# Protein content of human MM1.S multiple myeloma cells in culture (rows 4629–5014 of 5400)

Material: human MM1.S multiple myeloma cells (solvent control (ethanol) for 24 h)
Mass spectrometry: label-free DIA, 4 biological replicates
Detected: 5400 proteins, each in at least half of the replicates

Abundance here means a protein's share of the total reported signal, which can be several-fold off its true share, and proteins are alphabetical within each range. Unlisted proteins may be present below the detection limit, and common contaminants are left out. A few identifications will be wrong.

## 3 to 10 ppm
AAAS, Aladin
AAMDC, Mth938 domain-containing protein
ABCC4, ATP-binding cassette sub-family C member 4
ABI2, Abl interactor 2
ACD, Adrenocortical dysplasia protein homolog
ACTR5, Actin-related protein 5
ADD2, Beta-adducin
AFDN, Afadin
AFF4, AF4/FMR2 family member 4
AGAP3, Arf-GAP with GTPase, ANK repeat and PH domain-containing protein 3
AGPAT1, 1-acyl-sn-glycerol-3-phosphate acyltransferase alpha
AGPAT3, 1-acyl-sn-glycerol-3-phosphate acyltransferase gamma
AKT1, RAC-alpha serine/threonine-protein kinase
ANAPC4, Anaphase-promoting complex subunit 4
ANK2, Ankyrin-2
ANKRD13A, Ankyrin repeat domain-containing protein 13A
ANO6, Anoctamin-6
ARFGEF3, Brefeldin A-inhibited guanine nucleotide-exchange protein 3
ARHGAP10, Rho GTPase-activating protein 10
ARHGAP19, Rho GTPase-activating protein 19
ARHGAP21, Rho GTPase-activating protein 21
ARID4B, AT-rich interactive domain-containing protein 4B
ARNT, Aryl hydrocarbon receptor nuclear translocator
ARRB2, Beta-arrestin-2
ASCC1, Activating signal cointegrator 1 complex subunit 1
ATF6B, Cyclic AMP-dependent transcription factor ATF-6 beta
ATG13, Autophagy-related protein 13
ATP11B, Phospholipid-transporting ATPase IF
ATP11C, Phospholipid-transporting ATPase IG
ATP9B, Probable phospholipid-transporting ATPase IIB
ATPAF2, ATP synthase mitochondrial F1 complex assembly factor 2
ATXN1, Ataxin-1
ATXN1L, Ataxin-1-like
B3GAT3, Galactosylgalactosylxylosylprotein 3-beta-glucuronosyltransferase 3
BAG4, BAG family molecular chaperone regulator 4
BCAS3, BCAS3 microtubule associated cell migration factor
BECN1, Beclin-1
BEND3, BEN domain-containing protein 3
BIRC2, Baculoviral IAP repeat-containing protein 2
BIRC5, Baculoviral IAP repeat-containing protein 5
BLNK, B-cell linker protein
BLTP3A, Bridge-like lipid transfer protein family member 3A
BLTP3B, Bridge-like lipid transfer protein family member 3B
BRAF, Serine/threonine-protein kinase B-raf
BRD8, Bromodomain-containing protein 8
BTN2A1, Butyrophilin subfamily 2 member A1
BUB1, Mitotic checkpoint serine/threonine-protein kinase BUB1
BUB1B, Mitotic checkpoint serine/threonine-protein kinase BUB1 beta
C15orf39, Uncharacterized protein C15orf39
C16orf54, Transmembrane protein C16orf54
C18orf21, UPF0711 protein C18orf21
C2orf69, Mitochondrial protein C2orf69
C6orf89, Bombesin receptor-activated protein C6orf89
C7orf25, UPF0415 protein C7orf25
CAMSAP1, Calmodulin-regulated spectrin-associated protein 1
CASC3, Protein CASC3
CCDC134, Coiled-coil domain-containing protein 134
CCDC59, Thyroid transcription factor 1-associated protein 26
CCNH, Cyclin-H
CD28, T-cell-specific surface glycoprotein CD28
CDC23, Cell division cycle protein 23 homolog
CDC37L1, Hsp90 co-chaperone Cdc37-like 1
CDK13, Cyclin-dependent kinase 13
CEND1, Cell cycle exit and neuronal differentiation protein 1
CENPS, Centromere protein S
CEP41, Centrosomal protein of 41 kDa
CEP55, Centrosomal protein of 55 kDa
CFAP410, Cilia- and flagella-associated protein 410
CFAP45, Cilia- and flagella-associated protein 45
CHCHD5, Coiled-coil-helix-coiled-coil-helix domain-containing protein 5
CHD7, Chromodomain-helicase-DNA-binding protein 7
CHPF2, Chondroitin sulfate glucuronyltransferase
CHUK, Inhibitor of nuclear factor kappa-B kinase subunit alpha
CIT, Citron Rho-interacting kinase
CLGN, Calmegin
CLK2, Dual specificity protein kinase CLK2
CMC2, COX assembly mitochondrial protein 2 homolog
CNOT10, CCR4-NOT transcription complex subunit 10
CNOT6L, CCR4-NOT transcription complex subunit 6-like
CNST, Consortin
CNTN1, Contactin-1
COG8, Conserved oligomeric Golgi complex subunit 8
COMMD1, COMM domain-containing protein 1
COMMD7, COMM domain-containing protein 7
COQ8B, Atypical kinase COQ8B, mitochondrial
CPAP, Centrosomal P4.1-associated protein
CPS1, Carbamoyl-phosphate synthase [ammonia], mitochondrial
CRYBG3, Very large A-kinase anchor protein
CSNK1D/CSNK1E, Casein kinase I isoform delta
DAGLB, Diacylglycerol lipase-beta
DCAF11, DDB1- and CUL4-associated factor 11
DCAF6, DDB1- and CUL4-associated factor 6
DENND4A, C-myc promoter-binding protein
DHX57, Putative ATP-dependent RNA helicase DHX57
DIAPH2, Protein diaphanous homolog 2
DIS3L, DIS3-like exonuclease 1
DMAC2L, ATP synthase subunit s, mitochondrial
DMXL1, DmX-like protein 1
DNAJB6, DnaJ homolog subfamily B member 6
DNMT3A, DNA (cytosine-5)-methyltransferase 3A
DOCK11, Dedicator of cytokinesis protein 11
DOCK9, Dedicator of cytokinesis protein 9
DOK1, Docking protein 1
DSCC1, Sister chromatid cohesion protein DCC1
DUSP3, Dual specificity protein phosphatase 3
ECD, Protein ecdysoneless homolog
ECE1, Endothelin-converting enzyme 1
EED, Polycomb protein EED
EHMT2, Histone-lysine N-methyltransferase EHMT2
EIF2AK4, eIF-2-alpha kinase GCN2
ELMO2, Engulfment and cell motility protein 2
ELP4, Elongator complex protein 4
EMSY, BRCA2-interacting transcriptional repressor EMSY
ENPP4, Bis(5'-adenosyl)-triphosphatase ENPP4
EOLA1/EOLA2, Protein EOLA1
EP300, Histone acetyltransferase p300
EPC2, Enhancer of polycomb homolog 2
ERCC5, DNA excision repair protein ERCC-5
ERLIN1, Erlin-1
EXOC5, Exocyst complex component 5
EXOC6B, Exocyst complex component 6B
FAIM, Fas apoptotic inhibitory molecule 1
FAM118A, Protein FAM118A
FAM118B, Protein FAM118B
FAM120B, Constitutive coactivator of peroxisome proliferator-activated receptor gamma
FAM20B, Glycosaminoglycan xylosylkinase
FBH1, F-box DNA helicase 1
FBXO22, F-box only protein 22
FHIP1B, FHF complex subunit HOOK-interacting protein 1B
FIS1, Mitochondrial fission 1 protein
FMC1, Protein FMC1 homolog
FNDC3A, Fibronectin type-III domain-containing protein 3A
FOCAD, Focadhesin
FRA10AC1, Protein FRA10AC1
FSAF1, 40S small subunit processome assembly factor 1
GAB1, GRB2-associated-binding protein 1
GEMIN2, Gem-associated protein 2
GINS4, DNA replication complex GINS protein SLD5
GIT2, ARF GTPase-activating protein GIT2
GLUL, Glutamine synthetase
GNB3, Guanine nucleotide-binding protein G(I)/G(S)/G(T) subunit beta-3
GPATCH8, G patch domain-containing protein 8
GPC4, Glypican-4
GPD1L, Glycerol-3-phosphate dehydrogenase 1-like protein
GPR89A/GPR89B, Golgi pH regulator A
GRAP, GRB2-related adapter protein
GSTM2, Glutathione S-transferase Mu 2
HACL1, 2-hydroxyacyl-CoA lyase 1
HAUS4, HAUS augmin-like complex subunit 4
HEBP2, Heme-binding protein 2
HECA, Headcase protein homolog
HECTD1, E3 ubiquitin-protein ligase HECTD1
HELZ, Probable helicase with zinc finger domain
HLA-F, HLA class I histocompatibility antigen, alpha chain F
HMG20A, High mobility group protein 20A
HMGN3, High mobility group nucleosome-binding domain-containing protein 3
HPS5, BLOC-2 complex member HPS5
HSCB, Iron-sulfur cluster co-chaperone protein HscB
HTT, Huntingtin
HYCC1, Hyccin
ICE2, Little elongation complex subunit 2
IL6ST, Interleukin-6 receptor subunit beta
ING1, Inhibitor of growth protein 1
INO80C, INO80 complex subunit C
INTS1, Integrator complex subunit 1
INTS11, Integrator complex subunit 11
IPO13, Importin-13
IREB2, Iron-responsive element-binding protein 2
IRS1, Insulin receptor substrate 1
JUND, Transcription factor JunD
KAT7, Histone acetyltransferase KAT7
KDF1, Keratinocyte differentiation factor 1
KDM4B, Lysine-specific demethylase 4B
KDM6A, Lysine-specific demethylase 6A
KIF15, Kinesin-like protein KIF15
KIF18B, Kinesin-like protein KIF18B
KIF20A, Kinesin-like protein KIF20A
KLHL6, Kelch-like protein 6
KLHL7, Kelch-like protein 7
KNOP1, Lysine-rich nucleolar protein 1
KXD1, KxDL motif-containing protein 1
L2HGDH, L-2-hydroxyglutarate dehydrogenase, mitochondrial
LAGE3, EKC/KEOPS complex subunit LAGE3
LDLRAP1, Low density lipoprotein receptor adapter protein 1
LEF1, Lymphoid enhancer-binding factor 1
LENG8, Leukocyte receptor cluster member 8
LMBRD1, Lysosomal cobalamin transport escort protein LMBD1
LMBRD2, G-protein coupled receptor-associated protein LMBRD2
LRP10, Low-density lipoprotein receptor-related protein 10
LRRC1, Leucine-rich repeat-containing protein 1
LRRC41, Leucine-rich repeat-containing protein 41
LRRC58, Leucine-rich repeat-containing protein 58
LY75, Lymphocyte antigen 75
MARK3, MAP/microtubule affinity-regulating kinase 3
MAX, Protein max
MAZ, Myc-associated zinc finger protein
MBD4, Methyl-CpG-binding domain protein 4
MCRIP2, MAPK regulated corepressor interacting protein 2
MED14, Mediator of RNA polymerase II transcription subunit 14
MED19, Mediator of RNA polymerase II transcription subunit 19
MED23, Mediator of RNA polymerase II transcription subunit 23
MEIS1, Homeobox protein Meis1
METTL14, N(6)-adenosine-methyltransferase non-catalytic subunit METTL14
METTL15, 12S rRNA N(4)-cytidine methyltransferase METTL15
METTL17, Ribosome assembly protein METTL17, mitochondrial
MFN1, Mitofusin-1
MIB1, E3 ubiquitin-protein ligase MIB1
MID1IP1, Mid1-interacting protein 1
MLST8, Target of rapamycin complex subunit LST8
MNAT1, CDK-activating kinase assembly factor MAT1
MND1, Meiotic nuclear division protein 1 homolog
MOB4, MOB-like protein phocein
MORF4L1, Mortality factor 4-like protein 1
MORF4L2, Mortality factor 4-like protein 2
MPC2, Mitochondrial pyruvate carrier 2
MRFAP1, MORF4 family-associated protein 1
MRM2, rRNA methyltransferase 2, mitochondrial
MROH1, Maestro heat-like repeat-containing protein family member 1
MTFP1, Mitochondrial fission process protein 1
MTMR6, Phosphatidylinositol-3,5-bisphosphate 3-phosphatase MTMR6
MYOM2, Myomesin-2
NAA30, N-alpha-acetyltransferase 30
NAA35, N-alpha-acetyltransferase 35, NatC auxiliary subunit
NARS2, Asparaginyl-tRNA synthetase
NCBP2AS2, Protein NCBP2AS2
NCOA2, Nuclear receptor coactivator 2
NCOA6, Nuclear receptor coactivator 6
NDEL1/NDE1, Nuclear distribution protein nudE-like 1
NDUFA3, NADH dehydrogenase [ubiquinone] 1 alpha subcomplex subunit 3
NDUFB7, NADH dehydrogenase [ubiquinone] 1 beta subcomplex subunit 7
NEDD4, E3 ubiquitin-protein ligase NEDD4
NEIL1, Endonuclease 8-like 1
NFATC3, Nuclear factor of activated T-cells, cytoplasmic 3
NFXL1, NF-X1-type zinc finger protein NFXL1
NSMCE3, Non-structural maintenance of chromosomes element 3 homolog
NUDT11/NUDT4, Diphosphoinositol polyphosphate phosphohydrolase 3-beta
NUDT16L1, Tudor-interacting repair regulator protein
NUP188, Nucleoporin NUP188
OFD1, Centriole and centriolar satellite protein OFD1
ORC2, Origin recognition complex subunit 2
OSBPL7, Oxysterol-binding protein-related protein 7
OTUD5, OTU domain-containing protein 5
OTUD7B, OTU domain-containing protein 7B
PARP14, Protein mono-ADP-ribosyltransferase PARP14
PBX1, Pre-B-cell leukemia transcription factor 1
PEX14, Peroxisomal membrane protein PEX14
PFKFB1, 6-phosphofructo-2-kinase/fructose-2,6-bisphosphatase 1
PGS1, CDP-diacylglycerol--glycerol-3-phosphate 3-phosphatidyltransferase, mitochondrial
PI4KB, Phosphatidylinositol 4-kinase beta
PIAS3, E3 SUMO-protein ligase PIAS3
PIEZO1, Piezo-type mechanosensitive ion channel component 1
PIGR, Polymeric immunoglobulin receptor
PIK3R1, Phosphatidylinositol 3-kinase regulatory subunit alpha
PIP5K1A, Phosphatidylinositol 4-phosphate 5-kinase type-1 alpha
PITPNC1, Cytoplasmic phosphatidylinositol transfer protein 1
PLEKHA3, Pleckstrin homology domain-containing family A member 3
PLXNB2, Plexin-B2
PNPLA2, Patatin-like phospholipase domain-containing protein 2
POLR2I, DNA-directed RNA polymerase II subunit RPB9
POP4, Ribonuclease P protein subunit p29
POP7, Ribonuclease P protein subunit p20
PPFIBP2, Liprin-beta-2
PPIL2, RING-type E3 ubiquitin-protein ligase PPIL2
PPP1R13L, RelA-associated inhibitor
PPP3CC, Serine/threonine-protein phosphatase 2B catalytic subunit gamma isoform
PRDM10, PR domain zinc finger protein 10
PREPL, Prolyl endopeptidase-like
PSMC3IP, Homologous-pairing protein 2 homolog
PTPN12, Tyrosine-protein phosphatase non-receptor type 12
QSOX2, Sulfhydryl oxidase 2
RALGAPA1, Ral GTPase-activating protein subunit alpha-1
RASSF7, Ras association domain-containing protein 7
RBCK1, RanBP-type and C3HC4-type zinc finger-containing protein 1
RBM6, RNA-binding protein 6
RECQL5, ATP-dependent DNA helicase Q5
RGS1, Regulator of G-protein signaling 1
RHOB, Rho-related GTP-binding protein RhoB
RHPN2, Rhophilin-2
RIPK3, Receptor-interacting serine/threonine-protein kinase 3
RNASEH1, Ribonuclease H1
RNASEL, 2-5A-dependent ribonuclease
RNF114, E3 ubiquitin-protein ligase RNF114
RNF31, E3 ubiquitin-protein ligase RNF31
RNPC3, RNA-binding region-containing protein 3
ROBO1, Roundabout homolog 1
RPGRIP1L, Protein fantom
RPL36AL, Ribosomal protein eL42-like
RRAS2, Ras-related protein R-Ras2
RSRC1, Serine/Arginine-related protein 53
RTN4IP1, NAD(P)H oxidoreductase RTN4IP1, mitochondrial
RUNX1, Runt-related transcription factor 1
RUSC1, AP-4 complex accessory subunit RUSC1
SAC3D1, SAC3 domain-containing protein 1
SBNO1, Protein strawberry notch homolog 1
SENP6, Sentrin-specific protease 6
SETD2, Histone-lysine N-methyltransferase SETD2
SETD3, Actin-histidine N-methyltransferase
SFN, 14-3-3 protein sigma
SH2D4A, SH2 domain-containing protein 4A
SLFN13, Schlafen family member 13
SLU7, Pre-mRNA-splicing factor SLU7
SMAD4, Mothers against decapentaplegic homolog 4
SMARCAD1, SWI/SNF-related matrix-associated actin-dependent regulator of chromatin subfamily A containing DEAD/H box 1
SMARCAL1, SWI/SNF-related matrix-associated actin-dependent regulator of chromatin subfamily A-like protein 1
SMC5, Structural maintenance of chromosomes protein 5
SNUPN, Snurportin-1
SNX11, Sorting nexin-11
SNX4, Sorting nexin-4
SOS1, Son of sevenless homolog 1
SP1, Transcription factor Sp1
SP3, Transcription factor Sp3
SPHK2, Sphingosine kinase 2
STARD7, StAR-related lipid transfer protein 7, mitochondrial
STEEP1, STING ER exit protein
STON2, Stonin-2
STXBP1, Syntaxin-binding protein 1
SUMF1, Formylglycine-generating enzyme
TAF4, Transcription initiation factor TFIID subunit 4
TANGO2, Transport and Golgi organization protein 2 homolog
TAOK1, Serine/threonine-protein kinase TAO1
TAOK3, Serine/threonine-protein kinase TAO3
TBC1D9B, TBC1 domain family member 9B
TBCD, Tubulin-specific chaperone D
TCF3, Transcription factor E2-alpha
TDP1, Tyrosyl-DNA phosphodiesterase 1
TDRD3, Tudor domain-containing protein 3
TENT2, Poly(A) RNA polymerase GLD2
TFDP1, Transcription factor Dp-1
THBS1, Thrombospondin-1
TLK2, Serine/threonine-protein kinase tousled-like 2
TMED1, Transmembrane emp24 domain-containing protein 1
TMEM106B, Transmembrane protein 106B
TMEM120A, Transmembrane protein 120A
TMEM126A, Transmembrane protein 126A
TMEM131, Transmembrane protein 131
TOP3B, DNA topoisomerase 3-beta-1
TRAM1, Translocating chain-associated membrane protein 1
TRAPPC10, Trafficking protein particle complex subunit 10
TRAPPC11, Trafficking protein particle complex subunit 11
TRAPPC9, Trafficking protein particle complex subunit 9
TRAT1, T-cell receptor-associated transmembrane adapter 1
TRIM24, Transcription intermediary factor 1-alpha
TRIT1, tRNA dimethylallyltransferase
TRNAU1AP, tRNA selenocysteine 1-associated protein 1
TSC1, Hamartin
TSEN54, tRNA-splicing endonuclease subunit Sen54
TTK, Dual specificity protein kinase TTK
TUT1, Speckle targeted PIP5K1A-regulated poly(A) polymerase
TYMP, Thymidine phosphorylase
TYW3, tRNA wybutosine-synthesizing protein 3 homolog
UBE2G1, Ubiquitin-conjugating enzyme E2 G1
UBR2, E3 ubiquitin-protein ligase UBR2
UBR7, Putative E3 ubiquitin-protein ligase UBR7
UNC13B, Protein unc-13 homolog B
UNC93B1, Protein unc-93 homolog B1
URGCP, Up-regulator of cell proliferation
USF1, Upstream stimulatory factor 1
USP28, Ubiquitin carboxyl-terminal hydrolase 28
USP3, Ubiquitin carboxyl-terminal hydrolase 3
VARS2, Valine--tRNA ligase, mitochondrial
VEZT, Vezatin
VIPAS39, Spermatogenesis-defective protein 39 homolog
VPS18, Vacuolar protein sorting-associated protein 18 homolog
VPS26C, Vacuolar protein sorting-associated protein 26C
VPS35L, VPS35 endosomal protein-sorting factor-like
WASF1, Actin-binding protein WASF1
WDFY1, WD repeat and FYVE domain-containing protein 1
WDR24, GATOR2 complex protein WDR24
WIPI1, WD repeat domain phosphoinositide-interacting protein 1
WNT5B, Protein Wnt-5b
WWP2, NEDD4-like E3 ubiquitin-protein ligase WWP2
ZBTB7A, Zinc finger and BTB domain-containing protein 7A
ZBTB7B, Zinc finger and BTB domain-containing protein 7B
ZC3H12A, Endoribonuclease ZC3H12A
ZC3H8, Zinc finger CCCH domain-containing protein 8
ZCCHC3, Zinc finger CCHC domain-containing protein 3
ZKSCAN1, Zinc finger protein with KRAB and SCAN domains 1
ZMYM2, Zinc finger MYM-type protein 2
ZMYND11, Zinc finger MYND domain-containing protein 11
ZNF217, Zinc finger protein 217
ZNF428, Zinc finger protein 428
ZNF511, Zinc finger protein 511
ZNF512B, Zinc finger protein 512B
ZNF593, Zinc finger protein 593
ZNF791, Zinc finger protein 791
ZNF830, Zinc finger protein 830